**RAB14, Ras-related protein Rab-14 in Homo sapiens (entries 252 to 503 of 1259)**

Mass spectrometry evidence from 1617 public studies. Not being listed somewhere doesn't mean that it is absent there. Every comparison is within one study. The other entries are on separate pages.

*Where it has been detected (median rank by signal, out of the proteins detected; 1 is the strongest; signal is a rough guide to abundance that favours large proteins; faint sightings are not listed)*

LNCaP cells: #630 of 5000 (8 studies, middle half 530 to 960)
MUTZ-3 cells: #570 of 4200 (1 study)
endometrial organoids: #290 of 1100 (1 study)
A673 cells: #680 of 5900 (2 studies, 440 to 930)
RKO cells: #640 of 5200 (9 studies, middle half 600 to 1000)
HFE cells: #360 of 1700 (1 study)
SW480 cells: #720 of 6500 (9 studies, middle half 620 to 1100)
PC-3 cells: #680 of 5800 (10 studies, middle half 570 to 860)
esophageal epithelium: #450 of 2500 (1 study)
CD4+ T cells: #640 of 5200 (4 studies, 520 to 980)
iPSC-derived macrophages: #600 of 4500 (4 studies, 250 to 1000)
iPSC-derived astrocytes: #750 of 6800 (4 studies, 470 to 790)
OKF6/TERT1 cells: #580 of 4100 (1 study)
GP2d cells: #710 of 6200 (1 study)
premotor cortex: #550 of 3700 (1 study)
bone marrow mesenchymal stromal cells: #630 of 4800 (2 studies, 420 to 840)
RD cells (Homo sapiens with Enterovirus A71): #460 of 2600 (1 study)
RS4;11 cells: #690 of 5800 (1 study)
meninges: #480 of 2800 (2 studies, 440 to 520)
amnion: #420 of 2100 (1 study)
prostate tumor xenograft: #350 of 1500 (1 study)
kidney cortex: #620 of 4600 (2 studies, 480 to 760)
Huh7 cells (Homo sapiens with MERS coronavirus): #760 of 6900 (1 study)
acute myeloid leukemia cells: #600 of 4300 (1 study)
BT40 cells: #620 of 4600 (1 study)
osteoblasts: #770 of 7100 (1 study)
CA1 region of hippocampus: #670 of 5300 (1 study)
bronchial epithelial cells (Homo sapiens with Severe acute respiratory syndrome-related coronavirus): #680 of 5400 (1 study)
MM6 cells: #710 of 5900 (1 study)
CuFi-5 cells: #560 of 3700 (1 study)
head and neck squamous cell carcinoma tumor: #890 of 9200 (1 study)
UMRC-2 cells: #450 of 2400 (1 study)
U251 cells: #680 of 5400 (3 studies, 460 to 890)
meibomian gland carcinoma cells: #570 of 3800 (1 study)
placental villi: #530 of 3200 (1 study)
HEK293A cells: #620 of 4400 (1 study)
HFF-1 cells (Homo sapiens with Human betaherpesvirus 5): #660 of 5100 (1 study)
JJN-3 cells: #860 of 8400 (1 study)
mural thrombus: #390 of 1700 (1 study)
LPS141 cells: #760 of 6600 (1 study)
intestinal organoid monolayers (Homo sapiens with microbial community): #750 of 6300 (1 study)
striatum: #270 of 840 (1 study)
craniopharyngioma: #560 of 3600 (1 study)
SK-N-BE(2) cells: #760 of 6600 (2 studies, 560 to 960)
SCC-25 cells: #540 of 3300 (1 study)
CD34+ hematopoietic stem/progenitor cells: #790 of 7000 (1 study)
pancreatic tumor stroma: #410 of 1900 (1 study)
mitral valve: #520 of 3000 (1 study)
THP-1 macrophages (Homo sapiens with Vaccinia virus): #800 of 7200 (1 study)
articular chondrocytes: #600 of 4000 (2 studies, 440 to 750)
Calu-3 cells: #820 of 7400 (2 studies, 530 to 1100)
sonicate fluid: #500 of 2700 (1 study)
skin fibroblasts: #610 of 4100 (9 studies, middle half 540 to 1400)
cortical organoids: #660 of 4800 (5 studies, 400 to 760)
BE(2)-C cells: #710 of 5400 (2 studies, 700 to 720)
HT-29 cells: #810 of 7100 (6 studies, 100 to 2200)
high-grade glioma: #560 of 3500 (2 studies, 500 to 630)
skull: #620 of 4200 (2 studies, 570 to 680)
hepatocytes: #570 of 3500 (7 studies, 440 to 730)
WPMY-1 cells: #530 of 3100 (1 study)
Huh7 xenograft tumor (Homo sapiens with Mus musculus): #640 of 4400 (1 study)
SKM-1 cells: #750 of 6000 (1 study)
22Rv1 cells: #690 of 5100 (9 studies, middle half 530 to 1000)
breast tumor: #590 of 3700 (8 studies, middle half 560 to 670)
SK-MEL-2 cells: #780 of 6600 (1 study)
colon: #640 of 4300 (9 studies, middle half 580 to 660)
N/TERT keratinocytes: #670 of 4700 (1 study)
Huh7 cells (Homo sapiens with SARS coronavirus): #780 of 6500 (1 study)
dermal lymphatic endothelial cells: #660 of 4600 (1 study)
CHLA-266 cells: #510 of 2700 (1 study)
dermal fibroblasts: #710 of 5300 (10 studies, middle half 560 to 920)
SW48 cells: #570 of 3400 (1 study)
MDA-MB-231 cells: #630 of 4200 (39 studies, middle half 470 to 880)
fibroblastic foci: #440 of 2000 (2 studies, 320 to 550)
olfactory neuroepithelial cells: #530 of 2900 (1 study)
U1 cells (Homo sapiens with Human immunodeficiency virus 1): #790 of 6400 (1 study)
epiretinal membrane: #330 of 1200 (1 study)
SK-N-BE(2)-C cells: #680 of 4700 (1 study)
KGN cells: #630 of 4100 (3 studies, 560 to 780)
bronchial epithelial cells (Homo sapiens with Severe acute respiratory syndrome coronavirus 2): #720 of 5400 (1 study)
HGEK-16 gingival keratinocytes (Homo sapiens with Aggregatibacter aphrophilus with Aggregatibacter actinomycetemcomitans): #570 of 3300 (1 study)
iPSC-derived cardiac cells: #820 of 6800 (1 study)
CD4+CCR6+ T cells: #700 of 5000 (1 study)
endothelial cells: #510 of 2700 (2 studies, 410 to 620)
SU.86.86 cells: #890 of 7900 (1 study)
LUHMES cells: #690 of 4700 (2 studies, 500 to 870)
entorhinal cortex: #700 of 4800 (1 study)
chorionic villi: #340 of 1100 (2 studies, 180 to 500)
THP-1 cells (Homo sapiens with Semliki Forest virus): #710 of 4900 (1 study)
T24 cells: #760 of 5700 (3 studies, 440 to 960)
medulloblastoma: #880 of 7700 (2 studies, 600 to 1200)
pancreatic cancer cell lines: #600 of 3500 (1 study)
SET-2 cells: #780 of 5900 (1 study)
PC-3 and PC-3M cells: #520 of 2600 (1 study)
A549-ACE2 cells (Homo sapiens with Severe acute respiratory syndrome-related coronavirus): #760 of 5700 (1 study)
astrocytes (Homo sapiens with Human immunodeficiency virus 1 with Severe acute respiratory syndrome coronavirus 2): #760 of 5600 (1 study)
293T cells: #750 of 5400 (2 studies, 640 to 860)
92-1 cells: #550 of 2900 (1 study)
anus: #520 of 2600 (1 study)
293T cells (Homo sapiens with Severe acute respiratory syndrome coronavirus 2): #890 of 7600 (1 study)
teratoma: #600 of 3400 (1 study)
frontal lobe: #560 of 3000 (1 study)
A549 cells (Homo sapiens with Influenza A virus): #860 of 7100 (4 studies, 440 to 1300)
synovial membrane: #860 of 7000 (1 study)
BxPC-3 cells: #600 of 3300 (3 studies, 590 to 710)
naive B cells: #590 of 3300 (2 studies, 430 to 750)
HGEK-16 gingival keratinocytes: #570 of 3100 (1 study)
iPSC-derived midbrain progenitor cells: #840 of 6700 (1 study)
SW620 cells: #730 of 5000 (6 studies, 120 to 1100)
TEX cells: #850 of 6800 (1 study)
hESC-derived organoids: #870 of 7200 (1 study)
HUVEC: #800 of 6000 (7 studies, 440 to 1200)
Calu-3 cells (Homo sapiens with Severe acute respiratory syndrome coronavirus 2): #890 of 7400 (4 studies, 430 to 1500)
pancreatic ductal adenocarcinoma cells: #390 of 1400 (1 study)
LOUCY cells: #630 of 3600 (1 study)
MRC-5 cells: #620 of 3500 (3 studies, 540 to 820)
MelJuSo cells: #740 of 5000 (2 studies, 590 to 890)
OCI-AML5 cells: #800 of 5900 (1 study)
monocyte-derived dendritic cells: #480 of 2100 (1 study)
MRC-5 cells (Homo sapiens with Simian adenovirus Y25 with Severe acute respiratory syndrome coronavirus 2): #800 of 5900 (1 study)
cancer-associated fibroblasts: #860 of 6700 (2 studies, 810 to 910)
EOL-1 cells: #800 of 5900 (1 study)
thyroid gland: #660 of 4000 (3 studies, 200 to 710)
neural stem cells: #960 of 8400 (2 studies, 610 to 1300)
intestine: #510 of 2400 (2 studies, 410 to 620)
endothelial colony forming cells: #960 of 8300 (1 study)
MKN cells: #500 of 2200 (1 study)
low-density neutrophils: #600 of 3200 (1 study)
HEL92.1.7 cells: #810 of 5800 (1 study)
HepG2 cells: #810 of 5800 (21 studies, middle half 580 to 950)
colorectal adenoma: #760 of 5200 (2 studies, 760 to 770)
SK-N-SH cells: #610 of 3300 (1 study)
iPSC-derived cortical neurons: #790 of 5500 (2 studies, 330 to 1200)
DKFZ-BT40 cells: #800 of 5600 (1 study)
lung: #620 of 3400 (9 studies, middle half 580 to 630)
NB4 cells: #750 of 4900 (2 studies, 550 to 940)
HFFF2 cells (Homo sapiens with Human betaherpesvirus 5): #880 of 6800 (1 study)
visceral adipose tissue: #510 of 2300 (3 studies, 500 to 1000)
MOLT-16 cells: #620 of 3400 (1 study)
KMS-34 cells: #730 of 4700 (1 study)
SK-OV-3 cells: #710 of 4400 (4 studies, 380 to 1600)
HEK293T cells (Homo sapiens with Severe acute respiratory syndrome coronavirus 2): #780 of 5200 (1 study)
T cells: #660 of 3700 (7 studies, 220 to 1400)
iPSC-derived astrocytes (Homo sapiens with JC polyomavirus): #930 of 7600 (1 study)
skeletal muscle myotubes: #630 of 3400 (2 studies, 510 to 750)
H4 cells: #770 of 5100 (1 study)
SK-N-SH cells (Homo sapiens with Japanese encephalitis virus): #610 of 3200 (1 study)
aortic valve: #670 of 3800 (1 study)
pericytes (Homo sapiens with Human immunodeficiency virus 1 with Severe acute respiratory syndrome coronavirus 2): #870 of 6500 (1 study)
HMy2.C1R cells: #950 of 7700 (1 study)
JHOC-5 cells: #900 of 6900 (2 studies, 240 to 1600)
A431 cells: #850 of 6200 (4 studies, 590 to 1100)
HGEK-16 gingival keratinocytes (Homo sapiens with Aggregatibacter aphrophilus): #620 of 3300 (1 study)
A-498 cells: #790 of 5300 (2 studies, 530 to 1100)
gastric cancer cell lines: #940 of 7500 (1 study)
NCI-H1650 cells: #630 of 3300 (1 study)
umbilical vein endothelial cells: #700 of 4100 (6 studies, 480 to 1300)
kidney: #590 of 3000 (9 studies, middle half 360 to 700)
tonsil: #650 of 3600 (2 studies, 500 to 800)
SK-N-SH cells (Homo sapiens with West Nile virus): #620 of 3200 (1 study)
HFF-1 cells: #750 of 4700 (4 studies, 260 to 900)
myotubes: #550 of 2500 (3 studies, 410 to 990)
pancreatic cancer cells: #860 of 6300 (3 studies, 830 to 1100)
LS180 cells: #1100 of 11000 (1 study)
Huh7 cells (Homo sapiens with Dengue virus): #470 of 1800 (1 study)
astrocytes (Homo sapiens with Severe acute respiratory syndrome coronavirus 2): #820 of 5600 (1 study)
mesenchymal stem cells: #760 of 4800 (4 studies, 480 to 1400)
colon mucosa: #670 of 3700 (4 studies, 500 to 1000)
stem cell-derived cerebral organoids: #820 of 5600 (1 study)
cerebellar white matter: #330 of 890 (1 study)
TT cells: #990 of 8100 (1 study)
pluripotent stem cell-derived neurons: #700 of 4100 (1 study)
CD8+ CAR-T cells: #880 of 6400 (1 study)
cytotrophoblast progenitor cells: #590 of 2900 (1 study)
HGEK-16 gingival keratinocytes (Homo sapiens with Aggregatibacter actinomycetemcomitans): #630 of 3300 (1 study)
SD-1 cells: #830 of 5700 (1 study)
kidney tubular epithelial cells: #1100 of 9200 (1 study)
femoral artery: #670 of 3600 (1 study)
MOLM-13 cells: #770 of 4800 (4 studies, 290 to 970)
DKFZ-BT66 cells: #840 of 5700 (1 study)
HPAF-II cells: #680 of 3800 (2 studies, 410 to 960)
Caco-2 cells: #740 of 4500 (7 studies, 660 to 3100)
A549-ACE2 cells: #830 of 5700 (3 studies, 760 to 1100)
H4 neuroglioma cells: #650 of 3500 (1 study)
OCI-Ly1 cells: #990 of 7900 (1 study)
NCI-H1568 cells: #940 of 7200 (1 study)
Hs 766T cells: #550 of 2400 (2 studies, 460 to 630)
iPSC-derived neural cells: #1000 of 8300 (1 study)
T-ALL cells: #770 of 4800 (2 studies, 650 to 900)
chronic lymphocytic leukemia cells: #690 of 3800 (3 studies, 180 to 940)
DLD-1 cells: #730 of 4200 (8 studies, middle half 700 to 800)
CaOV3 cells: #800 of 5000 (1 study)
urinary bladder: #620 of 3100 (2 studies, 430 to 820)
spinal cord: #320 of 820 (1 study)
OV231 cells: #950 of 7200 (1 study)
cortical neurons: #520 of 2200 (1 study)
Caco-2 cells (Homo sapiens with Severe acute respiratory syndrome coronavirus 2): #800 of 5100 (4 studies, 700 to 840)
glomeruli: #700 of 3800 (2 studies, 600 to 800)
SW1710 cells: #570 of 2500 (1 study)
pericytes (Homo sapiens with Severe acute respiratory syndrome coronavirus 2): #920 of 6500 (1 study)
MEG-01 cells: #970 of 7300 (2 studies, 930 to 1000)
EA.hy926 cells: #1000 of 7900 (2 studies, 700 to 1300)
451Lu cells: #720 of 4000 (1 study)
ovarian carcinoma: #760 of 4400 (1 study)
kidney organoids: #710 of 3800 (2 studies, 470 to 950)
H1975 cells: #630 of 3000 (1 study)
RPMI-8226 cells: #900 of 6200 (2 studies, 800 to 1000)
valve interstitial cells: #1000 of 7600 (1 study)
esophagus: #600 of 2800 (6 studies, 290 to 830)
A549 cells: #900 of 6200 (30 studies, middle half 690 to 1100)
OE33 cells: #780 of 4600 (2 studies, 560 to 990)
HFFF-TERT fibroblasts (Homo sapiens with human cytomegalovirus): #870 of 5800 (1 study)
iPSC-derived neuronal cells: #1000 of 7600 (1 study)
Huh-7 Lunet cells: #600 of 2700 (1 study)
lymphoma cell lines: #1100 of 9100 (1 study)
bronchoalveolar lavage fluid: #660 of 3300 (2 studies, 400 to 930)
A549-ACE2 cells (Homo sapiens with Severe acute respiratory syndrome coronavirus 2): #880 of 5700 (3 studies, 810 to 1100)
KYSE-270 cells: #1100 of 8300 (1 study)
SW1463 cells: #1100 of 8600 (1 study)
dermis: #580 of 2500 (2 studies, 450 to 710)
U937 cells: #850 of 5400 (6 studies, 390 to 1800)
A549 cells (Homo sapiens with Human adenovirus C serotype 5): #880 of 5600 (1 study)
epidermis: #530 of 2100 (4 studies, 270 to 740)
DU145 cells: #920 of 6200 (2 studies, 670 to 1200)
skin: #510 of 1900 (14 studies, middle half 410 to 590)
T-REx-293 cells: #980 of 7100 (2 studies, 890 to 1100)
blood: #550 of 2200 (2 studies, 520 to 570)
BJ-5ta cells: #940 of 6400 (1 study)
embryo: #410 of 1200 (1 study)
neural progenitor cells: #890 of 5700 (5 studies, 760 to 1000)
aortic endothelial cells: #920 of 6100 (2 studies, 610 to 1200)
A549 cells (Homo sapiens with Severe acute respiratory syndrome coronavirus 2): #750 of 4100 (4 studies, 620 to 890)
lung alveoli: #490 of 1700 (1 study)
Ewing sarcoma xenograft tumors (Homo sapiens with Mus musculus): #880 of 5600 (1 study)
leukocytes: #350 of 880 (1 study)
choroid plexus organoids: #940 of 6300 (1 study)
hepatocyte spheroids: #670 of 3200 (3 studies, 580 to 860)
primary hepatocytes: #830 of 4900 (3 studies, 810 to 880)
ARPE-19 cells: #960 of 6600 (2 studies, 960 to 980)
cardiac fibroblasts: #680 of 3200 (2 studies, 530 to 820)
HCT116 cells: #850 of 5100 (34 studies, middle half 740 to 1000)
OVCAR-3 cells: #1000 of 7300 (3 studies, 960 to 1100)
Ramos cells: #800 of 4500 (5 studies, 510 to 860)
HEK293 cells: #890 of 5500 (52 studies, middle half 600 to 1100)
white matter: #540 of 2000 (6 studies, 250 to 760)
circulating osteoprogenitor cells: #640 of 2900 (1 study)
MIA PaCa-2 cells: #860 of 5100 (13 studies, middle half 820 to 900)
pancreatic duct-like organoids: #860 of 5200 (2 studies, 800 to 920)
luminal progenitor cells: #920 of 5800 (1 study)
limbal epithelial stem cells: #770 of 4100 (1 study)
MDA-MB-468 cells: #900 of 5600 (5 studies, 620 to 1200)
kidney tubules: #850 of 5000 (1 study)